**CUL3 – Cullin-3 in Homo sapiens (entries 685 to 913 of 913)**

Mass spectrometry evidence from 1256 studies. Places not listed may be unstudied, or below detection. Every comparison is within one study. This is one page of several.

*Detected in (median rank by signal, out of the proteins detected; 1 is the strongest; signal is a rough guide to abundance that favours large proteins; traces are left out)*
• RT-112 cells | rank 1700 of 2600 (1 study)
• DKFZ-BT40 cells | rank 2500 of 5600 (1 study)
• OV231 cells | rank 2800 of 7200 (1 study)
• astrocytes | rank 2100 of 4000 (3 studies, 1200 to 2700)
• WI-38 cells | rank 1700 of 2500 (1 study)
• exocrine pancreas parenchyma | rank 1700 of 2500 (1 study)
• IGROV1 cells | rank 2400 of 5200 (1 study)
• interventricular septum | rank 2500 of 5400 (1 study)
• pericytes | rank 2700 of 6500 (1 study)
• jejunal mucosa | rank 2700 of 6400 (1 study)
• HMC3 cells | rank 3000 of 8100 (2 studies, 2100 to 3900)
• HGEK-16 gingival keratinocytes (Homo sapiens with Aggregatibacter aphrophilus) | rank 1900 of 3300 (1 study)
• gingival crevicular fluid (Homo sapiens with microbial community) | rank 1700 of 2500 (1 study)
• imBMEP-A cells | rank 2000 of 3500 (1 study)
• HCT-15 cells | rank 2600 of 5900 (2 studies, 1100 to 4100)
• myotubes | rank 1700 of 2500 (3 studies, 930 to 1900)
• RD cells (Homo sapiens with Enterovirus A71) | rank 1700 of 2600 (1 study)
• small airway | rank 1700 of 2600 (1 study)
• keratinocytes | rank 2200 of 4200 (5 studies, 1400 to 2800)
• monocytes | rank 1800 of 2800 (1 study)
• WM-266-4 cells | rank 1700 of 2500 (1 study)
• SCaBER cells | rank 2500 of 5400 (1 study)
• CD4+ CAR-T cells | rank 2400 of 5100 (1 study)
• OMM2.5 cells | rank 2000 of 3400 (1 study)
• hepatocytes | rank 2200 of 4300 (6 studies, 1800 to 3000)
• H4 neuroglioma cells | rank 2000 of 3500 (1 study)
• lung microvascular endothelial cells | rank 2300 of 4600 (1 study)
• bone marrow mesenchymal progenitor cells | rank 2000 of 3500 (1 study)
• Huh7 xenograft tumor (Homo sapiens with Mus musculus) | rank 2300 of 4400 (1 study)
• OCI cells | rank 1800 of 2600 (1 study)
• monocytes (Homo sapiens with Zika virus) | rank 1900 of 2800 (1 study)
• A549-ACE2 cells (Homo sapiens with Severe acute respiratory syndrome-related coronavirus) | rank 2600 of 5700 (1 study)
• A431/CCKBR cells | rank 2100 of 3500 (1 study)
• primary hepatocytes | rank 2600 of 5400 (2 studies, 2300 to 2900)
• hepatocyte spheroids | rank 2000 of 3200 (1 study)
• right ventricle myocardium | rank 1800 of 2600 (1 study)
• Huh-7 Lunet cells | rank 1800 of 2700 (1 study)
• MDA-MB-415 cells | rank 2200 of 4000 (1 study)
• HGEK-16 gingival keratinocytes (Homo sapiens with Aggregatibacter actinomycetemcomitans) | rank 2000 of 3300 (1 study)
• heart | rank 2300 of 4300 (2 studies, 2200 to 2400)
• ME-1 cells | rank 2700 of 5800 (1 study)
• BxPC-3 cells | rank 2100 of 3400 (2 studies, 2000 to 2100)
• prostate tumor orthograft (Homo sapiens with Mus musculus) | rank 1900 of 3000 (1 study)
• OMM2.3 cells | rank 2000 of 3300 (1 study)
• WPMY-1 cells | rank 2000 of 3100 (1 study)
• HGEK-16 gingival keratinocytes | rank 2000 of 3100 (1 study)
• 451Lu cells | rank 2300 of 4000 (1 study)
• HGEK-16 gingival keratinocytes (Homo sapiens with Aggregatibacter aphrophilus with Aggregatibacter actinomycetemcomitans) | rank 2100 of 3300 (1 study)
• THP-1 cells (Homo sapiens with Mycobacterium marinum) | rank 2000 of 3100 (1 study)
• left ventricle myocardium | rank 1900 of 2700 (1 study)
• MelJuSo cells | rank 2600 of 5000 (2 studies, 1900 to 3200)
• QH cells | rank 2200 of 3500 (1 study)
• ileum | rank 2200 of 3500 (1 study)
• ALL-SIL cells | rank 2100 of 3300 (1 study)
• monocyte-derived mature dendritic cells (Homo sapiens with Human alphaherpesvirus 2) | rank 2300 of 3900 (1 study)
• microglia | rank 3100 of 7200 (1 study)
• acute myeloid leukemia cells | rank 2400 of 4300 (1 study)
• monocyte-derived mature dendritic cells | rank 2300 of 3900 (1 study)
• CD8+ CAR-T cells | rank 2900 of 6400 (1 study)
• pericytes (Homo sapiens with Human immunodeficiency virus 1 with Severe acute respiratory syndrome coronavirus 2) | rank 3000 of 6500 (1 study)
• HCC1937 cells | rank 2400 of 4100 (1 study)
• pancreatic cancer cell lines | rank 2200 of 3500 (1 study)
• transplanted colon organoids | rank 2600 of 4700 (1 study)
• pericytes (Homo sapiens with Severe acute respiratory syndrome coronavirus 2) | rank 3100 of 6500 (1 study)
• intermediate monocytes | rank 2500 of 4100 (1 study)
• SCC61 cells | rank 2200 of 3300 (1 study)
• 3D bone model | rank 2200 of 3300 (1 study)
• monocyte-derived macrophages | rank 2900 of 5700 (4 studies, 2100 to 3400)
• mature monocyte-derived dendritic cells (Homo sapiens with human herpesvirus 2) | rank 2400 of 3800 (1 study)
• glioblastoma stem cells | rank 2300 of 3400 (1 study)
• HFF cells infected with parasites (Toxoplasma gondii with Homo sapiens) | rank 2500 of 4000 (1 study)
• SK-HEP-1 cells | rank 2400 of 3600 (1 study)
• mature monocyte-derived dendritic cells | rank 2500 of 3800 (1 study)
• oral squamous cell carcinoma | rank 2700 of 4600 (1 study)
• kidney tubules | rank 2900 of 5000 (1 study)
• induced hepatocytes | rank 3200 of 5900 (1 study)
• bile duct | rank 2900 of 4600 (1 study)
• monocyte-derived mature dendritic cells (Homo sapiens with Human alphaherpesvirus 1) | rank 2700 of 3900 (1 study)
• coronary artery endothelial cells | rank 3100 of 4800 (1 study)
• EBC-1 cells | rank 3900 of 7100 (1 study)

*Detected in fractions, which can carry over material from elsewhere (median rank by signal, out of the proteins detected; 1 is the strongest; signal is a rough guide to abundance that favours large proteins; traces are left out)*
• Jurkat cells, SMA-resistant membranes | rank 280 of 1500 (1 study)
• LS1034 cells, culture medium | rank 610 of 5700 (1 study)
• HEK293T cells, gel filtration complex fractions | rank 320 of 1500 (1 study)
• red blood cells, membranes | rank 270 of 1100 (1 study)
• metastatic melanoma tissue, extracellular vesicles | rank 640 of 6000 (1 study)
• white matter, extracellular vesicles | rank 510 of 3500 (1 study)
• HEK293T cells, microsomes | rank 710 of 6400 (1 study)
• brain, total lysate | rank 300 of 1100 (1 study)
• cerebral cortex, synaptoneurosomes | rank 670 of 5400 (1 study)
• MCF-7 cells, extracellular vesicles | rank 480 of 2000 (1 study)
• BEAS-2B cells, nucleus | rank 660 of 3600 (1 study)
• HBEC34-KT cells, culture medium | rank 850 of 5000 (1 study)
• P493-6 cells, membranes | rank 630 of 2700 (1 study)
• HEK293F cells, cytoplasm | rank 920 of 5700 (1 study)
• fibroblasts, cytosol | rank 950 of 6100 (1 study)
• SU-DHL-5 cells, chromatin | rank 720 of 3400 (1 study)
• angular gyrus, sarkosyl-insoluble fraction | rank 1100 of 7500 (1 study)
• K562 cells, NP-40-soluble fraction | rank 950 of 5400 (1 study)
• fibroblasts, cytosol (Homo sapiens with Murine respirovirus) | rank 1000 of 5900 (1 study)
• HEK293T cells, extracellular vesicles | rank 850 of 4200 (1 study)
• Huh7 cells, cytoplasm | rank 1000 of 5700 (1 study)
• HEK293F cells, nucleus | rank 980 of 5100 (1 study)
• HEK293T cells, REEP5-positive ER membrane vesicles | rank 850 of 3700 (1 study)
• HEK293 cells, chromatin | rank 970 of 4500 (1 study)
• PC-3 cells, membranes | rank 990 of 4600 (1 study)
• RPE1 cells, chromatin | rank 1000 of 4600 (1 study)
• spinal cord, synaptoneurosomes | rank 1100 of 5500 (1 study)
• fibroblasts, nucleus | rank 1200 of 6600 (1 study)
• fibroblasts, nucleus (Homo sapiens with Murine respirovirus) | rank 1300 of 6600 (1 study)
• fibroblasts, organelles | rank 1300 of 6700 (1 study)
• fibroblasts, organelles (Homo sapiens with Murine respirovirus) | rank 1300 of 6700 (1 study)
• HEK293 cells, cytosol | rank 940 of 3500 (1 study)
• colorectal cancer cell lines, culture medium | rank 1000 of 4100 (1 study)
• naive pluripotent stem cells, chromatin | rank 1200 of 5600 (1 study)
• iPSC-derived cortical neurons, insoluble fraction | rank 910 of 3200 (1 study)
• plasma cells, cell surface | rank 950 of 3500 (1 study)
• PC-3 cells, extracellular vesicles | rank 970 of 3600 (1 study)
• lung cancer cell lines, culture medium | rank 1100 of 4100 (1 study)
• LAPC-4 cells, extracellular vesicles | rank 1200 of 5600 (1 study)
• pancreatic cancer cell lines, culture medium | rank 1100 of 4100 (1 study)
• Huh7 cells, nucleus | rank 1100 of 4200 (1 study)
• cancer-associated fibroblasts, culture medium | rank 1100 of 4100 (1 study)
• Jurkat cells, extracellular vesicles | rank 1100 of 4100 (2 studies, 860 to 1300)
• kidney organoids, cellular fraction | rank 1100 of 4100 (1 study)
• angular gyrus, Sarkosyl-soluble fraction | rank 1100 of 4000 (1 study)
• HCT116 cells, nucleus | rank 1200 of 4700 (1 study)
• neuroblastoma xenograft, plasma membrane | rank 1200 of 4400 (1 study)
• retina, RIPA buffer extract | rank 1200 of 4600 (1 study)
• hippocampus, lysis buffer extract | rank 1200 of 4300 (1 study)
• iPSC-derived cardiac fibroblast matrix, decellularized extracellular matrix | rank 1400 of 5700 (1 study)
• engineered vascular tissue, ECM-enriched extract (guanidine) | rank 2300 of 7800 (1 study)
• engineered vascular tissue, soluble extract | rank 2400 of 8100 (1 study)

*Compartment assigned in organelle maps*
• nucleus | Flp-In 293 cells, U2OS cells, THP-1 cells, CFBE41o- cells
• cytosol, including cytoskeleton | HCC827 cells, NCI-H322 cells, U251 cells

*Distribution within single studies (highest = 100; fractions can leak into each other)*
• NB4 cells 100, SIG-M5 cells 99, SET-2 cells 96, HEL92.1.7 cells 95, down to ME-1 cells 30
• MCF7 cells 100, BLM cells 94, Jurkat cells 87, LPS141 cells 79, down to NCI-H1975 cells 32
• Panc 10.05 cells 100, HPAC cells 90, SW1990 cells 70, PANC-1 cells 67, down to AsPC-1 cells 54
• NCI-H23 cells culture medium 100, NCI-H1437 cells culture medium 49, NCI-H1975 cells culture medium 36
• A2780 cells 100, KURAMOCHI cells 79, SK-OV-3 cells 74, NIH:OVCAR-3 cells 72, down to IGROV1 cells 41
• red blood cells 100, reticulocytes 81, bone marrow reticulocytes 41
• fractions of neural stem cells: whole 100, cytosol 99, nucleus 47

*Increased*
• PRDX6 knockdown vs control siRNA, both with 4 Gy ionizing radiation [human A549 lung carcinoma cells]: 1.7× (n=3)
• day 70 vs day 0 of differentiation [human cerebral organoids derived from stem cells]: 1.4× (n=4)
• day 120 vs day 0 of differentiation [human cerebral organoids derived from stem cells]: 1.4× (n=4)
• cortical organoids (IDMA medium) vs undifferentiated iPSCs [10-week cortical organoids differentiated from human induced pluripotent stem cells vs human induced pluripotent stem cells (UCLiOO017-A-1 line)]: 1.8× (n=3)
• auranofin vs untreated control [human HCT116 colorectal carcinoma cells]: 1.5× (n=3)
• MG132 vs DMSO in cysteine-free medium [human HEK293T cells]: 1.5× (n=4)
• HNF4A DNA-binding domain deletion vs wild type, at day 16 [immature hepatocytes (day 16 of differentiation) derived from human embryonic stem cells]: 1.6× (n=4)
• Ngn2-induced neurons (18 days) vs hiPSCs [human hiPSC-derived Ngn2-induced neurons vs human hiPSCs]: 2.2× (n=2)
• day 10 vs day 0 of neuronal differentiation [H9 human embryonic stem cells differentiating into induced neurons by NGN2 induction]: 1.3× (n=2)
• day 12 vs day 0 of neuronal differentiation [H9 human embryonic stem cells differentiating into induced neurons by NGN2 induction]: 1.3× (n=2)
• 9 days of differentiation vs undifferentiated iPSCs [human iPSC-derived NGN2-induced glial-free excitatory neurons (igNeurons) differentiated from iPSCs]: 1.8× (n=3)
• day 40 neurons vs undifferentiated iPSCs [human iPSC-derived NGN2-induced glial-free excitatory neurons (igNeurons) differentiated from iPSCs]: 2× (n=3)
• day 7 of neuronal induction vs undifferentiated iPSCs [human iPSC-derived cells carrying doxycycline-inducible NGN2, cultured feeder-free]: 1.6× (n=3)
• iPSC 201B7 vs parental dermal fibroblasts [human induced pluripotent stem cells 201B7 vs human dermal fibroblasts HDF1388 in culture]: 1.6× (n=3)
• day 14 of neuronal differentiation vs undifferentiated iPSCs [human KOLF2.1J iPSCs differentiated into neurons in culture]: 1.5× (n=5)
• day 28 of neuronal differentiation vs undifferentiated iPSCs [human KOLF2.1J iPSCs differentiated into neurons in culture]: 1.7× (n=5)
• differentiation day 4 (96 h) vs proliferating myoblasts (day -1) [immortalized human KM155C25 skeletal muscle satellite cells]: 1.4× (n=3)
• lymphocyte-rich hepatocellular carcinoma vs adjacent normal tissue [formalin-fixed paraffin-embedded liver tissue from patients with hepatocellular carcinoma]: 2× (n=13)
• day 15 of differentiation vs day 0, wild type [human LUHMES cells differentiated towards neurons in culture]: 1.5× (n=3)
• 2 days after wounding vs 1 day after wounding [full-thickness skin biopsies from leg wounds of healthy older adults]: 1.3× (n=14)

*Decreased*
• CR-1-31-B (10 nM, 36 h) vs DMSO [human A375 melanoma cells]: 1.7× (n=4)
• EBV infection (4 days) vs uninfected [primary B cells isolated from human peripheral blood and cultured]: 1.4× (n=3)
• EBV infection (7 days) vs uninfected [primary B cells isolated from human peripheral blood and cultured]: 1.3× (n=3)
• EBV infection (14 days) vs uninfected [primary B cells isolated from human peripheral blood and cultured]: 1.4× (n=3)
• bone marrow (immature) reticulocytes vs circulating reticulocytes [human bone marrow reticulocytes vs human circulating reticulocytes isolated from peripheral blood]: 2× (n=4)
• BT-549 triple-negative breast cancer cells vs non-tumorigenic MCF-10A cells [human BT-549 breast cancer cells vs human MCF-10A breast epithelial cells]: 2.2× (n=9)
• 3D bioreactor vs 2D plate culture, exomeres [conditioned medium of human DiFi colorectal cancer cells]: quantified only in Exomere 2D (n=3)
• BRG1 knockout after 8 months vs early time point [human HCT116 colorectal cancer cells]: 1.4× (n=2)
• heat shock vs control [crude chromatin fraction of human HEK293 cells]: 1.7× (n=3)
• day 12 of HC3X differentiation vs day 0 undifferentiated [human induced pluripotent stem cells undergoing hepatogenic differentiation]: 1.6× (n=4)
• day 20 of HC3X differentiation vs day 0 undifferentiated [human induced pluripotent stem cells undergoing hepatogenic differentiation]: 1.8× (n=4)
• 50 µM mitragynine (24 h) vs DMSO vehicle [human HT-29 colorectal adenocarcinoma cells]: 1.6× (n=5)
• day 7 vs day 0 of differentiation [human imBMEP-A immortalized bone marrow erythroid progenitor cells]: 1.8× (n=8)
• induced hepatocytes vs iPSCs, both control [induced hepatocytes differentiated from human iPSCs in culture vs human induced pluripotent stem cells]: 1.5× (n=5)
• day 7 of differentiation vs day 0 iPSCs [human Ff-I01 iPSCs differentiated into hepatocyte-like cells in 2D culture]: 1.5× (n=3)
• day 9 of differentiation vs day 0 iPSCs [human Ff-I01 iPSCs differentiated into hepatocyte-like cells in 2D culture]: 1.5× (n=3)
• day 11 of differentiation vs day 0 iPSCs [human Ff-I01 iPSCs differentiated into hepatocyte-like cells in 2D culture]: 1.5× (n=3)
• day 17 of differentiation vs day 0 iPSCs [human Ff-I01 iPSCs differentiated into hepatocyte-like cells in 2D culture]: 2.2× (n=2)
• day 21 of differentiation vs day 0 iPSCs [human Ff-I01 iPSCs differentiated into hepatocyte-like cells in 2D culture]: 1.9× (n=3)
• chronic BRAF-inhibitor resistant vs parental, both DMSO-treated [human K029A melanoma cells]: 1.3× (n=3)
• LNCaP prostate cancer cells vs benign RWPE-1 cells, both in MEM [human LNCaP prostate cancer cells vs human RWPE-1 benign prostate epithelial cells]: 1.5× (n=3)
• palbociclib (7 days) vs DMSO, in serum-containing medium [human MDA-MB-231 breast cancer cells]: 1.5× (n=2)
• palbociclib (7 days) vs DMSO, serum-free medium for the last 24 h [human MDA-MB-231 breast cancer cells]: 1.3× (n=3)
• MDA-MB-231 triple-negative breast cancer cells vs non-tumorigenic MCF-10A cells [human MDA-MB-231 breast cancer cells vs human MCF-10A breast epithelial cells]: 1.7× (n=9)
• PC3 prostate cancer cells vs benign RWPE-1 cells, both in MEM [human PC3 prostate cancer cells vs human RWPE-1 benign prostate epithelial cells]: 1.7× (n=3)

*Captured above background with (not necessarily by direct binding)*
• RPN11-tag pull-down vs untagged wild-type control, both crosslinked [streptavidin pull-downs from human HCT116 cells]: 2.2× (n=2)
• NEDD8 bait vs empty beads [affinity enrichments from human HEK293 cell extracts]: 56× (n=3)
• pS65-NEDD8 bait vs empty beads [affinity enrichments from human HEK293 cell extracts]: 32× (n=3)
• non-hydrolyzable pS65-NEDD8 bait vs empty beads [affinity enrichments from human HEK293 cell extracts]: 8.7× (n=3)
• ubiquitin bait vs empty beads [affinity enrichments from human HEK293 cell extracts]: 110× (n=3); this study has 2 more such comparisons
• Flag-ZUP1 wild type pull-down vs empty vector pull-down [anti-Flag pull-downs from human HEK293 cells]: quantified only in ZUP1 WT (n=4)
• Flag-ZUP1 CA mutant pull-down vs empty vector pull-down [anti-Flag pull-downs from human HEK293 cells]: quantified only in ZUP1 CA (n=4)
• anti-CCT3 IP vs mock IgG IP, nuclear fraction [pull-downs from the nuclear fraction of DSP-crosslinked human HEK293-F cells]: quantified only in nucleus CCT3 (n=4)
• FLAG-SCRIB pull-down vs control pull-down [anti-FLAG pull-downs from human HEK293T cells]: quantified only in SCRIB bait (n=9)
• HA-GABARAP-L2 S87/88A pull-down vs HA-only control [anti-HA pull-downs from human HEK293T cells]: quantified only in S87/88A (n=3)
• ubiquitin pull-down vs empty beads [Strep-Tactin pull-downs from human HEK293T cell lysate]: 15000× (n=3)
• TRMT112-BirA* pull-down vs eGFP-BirA* [BioID streptavidin pull-downs from human HEK293T cells]: 3.8× (n=5)
• HA-NS1 (F103/M106, G184) pull-down vs untransfected control [anti-HA pull-downs from human HEK293T cells]: 6.1× (n=4)
• HA-NUDCD3 wild-type pull-down vs empty vector [anti-HA pull-downs from human MOLT4 cells transduced with empty vector or HA-tagged NUDCD3]: 3.7× (n=3)
• TwinStrep-CCT7 vs 3xFLAG-CCT7, StrepTactin pull-downs [StrepTactin pull-downs from in vitro translation reactions in rabbit reticulocyte lysate]: quantified only in CCT7 bait (n=3)
• ubiquitin bait vs empty beads [affinity enrichments from human SH-SY5Y cell extracts]: quantified only in Ub (n=3)

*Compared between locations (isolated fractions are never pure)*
• density fraction 4 (endo-lysosomal-enriched EVs) vs fraction 1 (plasma membrane-enriched EVs) [extracellular vesicles isolated by density gradient from postmortem brain tissue of individuals with Alzheimer's disease]: 1.6× lower (n=8)
• density fraction 8 vs fraction 1 [extracellular vesicles isolated by density gradient from postmortem brain tissue of individuals with Alzheimer's disease]: 2× lower (n=5)
• nucleus vs cytosol, resting cells [Homo sapiens CD4+ T cells]: 3.3× lower (n=3)
• membrane/organelle fraction vs cytosol, resting cells [Homo sapiens CD4+ T cells]: 2.5× lower (n=3)
• isolated cerebral vessels vs bulk cortical tissue [cortical brain tissue of healthy adult humans]: 4.2× lower (n=4)
• nucleus vs cytoplasm in mock-infected cells [Homo sapiens cultured cells]: 2.7× lower (n=4)
• exomeres vs extracellular vesicle pellet, 2D culture [conditioned medium of human DiFi colorectal cancer cells]: 6.8× higher (n=3)
• nuclear vs cytoplasmic fraction, mock-infected [Homo sapiens foreskin fibroblasts]: 1.6× lower (n=3)
• microsomes vs cell lysate [human HEK293T cells expressing cleavable epitope-tagged REEP5]: 1.3× higher (n=3)
• microsomes vs cell lysate [human HEK293T cells expressing cleavable epitope-tagged SEC61b]: 1.4× higher (n=3)
• hepatic stellate cells vs hepatocytes [Homo sapiens]: 2.7× higher (n=3)
• KURAMOCHI vs CAOV3 cells [Homo sapiens]: 1.6× higher (n=6)
• nucleus vs whole cell input [human neural stem cells]: 1.9× lower (n=4)
• nucleus vs cytosol [human neural stem cells]: 2.1× lower (n=4)
• extracellular vesicles vs whole cell lysate [Homo sapiens trophectoderm stem cells]: 1.6× higher (n=6)

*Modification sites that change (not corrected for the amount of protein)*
• K235 ubiquitylation (GlyGly on lysine) (Q13618): atrial fibrillation vs sinus rhythm [left atrial appendage tissue of patients undergoing cardiac valve surgery]: 1.6× higher (n=3)
• K262 ubiquitylation (GlyGly on lysine) (Q13618): atrial fibrillation vs sinus rhythm [left atrial appendage tissue of patients undergoing cardiac valve surgery]: 1.6× higher (n=3)
• K301 ubiquitylation (GlyGly on lysine) (Q13618): atrial fibrillation vs sinus rhythm [left atrial appendage tissue of patients undergoing cardiac valve surgery]: 3.3× higher (n=3)
• K326 ubiquitylation (GlyGly on lysine) (Q13618): atrial fibrillation vs sinus rhythm [left atrial appendage tissue of patients undergoing cardiac valve surgery]: 2.4× higher (n=3)
• K638 ubiquitylation (GlyGly on lysine) (Q13618): atrial fibrillation vs sinus rhythm [left atrial appendage tissue of patients undergoing cardiac valve surgery]: 2.1× higher (n=3)
• S684 phosphorylation (Q13618): bFGF (50 ng/ml, 5 min) vs PBS, both with DMSO pretreatment [human D425 medulloblastoma cells]: 1.5× lower (n=3)
• S684 phosphorylation (Q13618): bFGF (50 ng/ml, 5 min) vs PBS, both with Prostetin pretreatment [human D425 medulloblastoma cells]: 1.4× lower (n=3)
• S737 phosphorylation (Q13618): MRTX1257 (24 h) vs DMSO [human NCI-H358 lung cancer cells]: 1.6× higher (n=4)
• S737 phosphorylation (Q13618): vvDD-IL2 vaccinia virus infection vs mock [human PANC-1 pancreatic carcinoma cells]: 1.3× lower (n=4)
• S737 phosphorylation (Q13618): DYRK1A(WT)-SFB overexpression vs parental [human RPE-1 retinal pigment epithelial cells]: 1.5× lower (n=4)
• S737 phosphorylation (Q13618): kinase-dead DYRK1A(K188R)-SFB vs wild-type DYRK1A-SFB overexpression [human RPE-1 retinal pigment epithelial cells]: 1.6× higher (n=4)
• S737 phosphorylation (Q13618): 8 days vs 0 min of differentiation [human pluripotent stem cells differentiating into cerebral organoids]: 1.4× higher (n=4)